**Wfikkn2 – WAP, follistatin/kazal, immunoglobulin, kunitz and netrin domain-containing 2 in Rattus norvegicus [D3Z9K5]**

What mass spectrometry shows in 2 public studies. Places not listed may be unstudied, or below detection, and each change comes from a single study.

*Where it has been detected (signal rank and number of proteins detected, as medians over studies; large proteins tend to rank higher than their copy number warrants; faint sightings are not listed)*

• cerebrospinal fluid: rank 200 of 990 (1 study)
• primitive heart tube: rank 3200 of 7100 (1 study)
• heart primordium: rank 3700 of 7200 (1 study)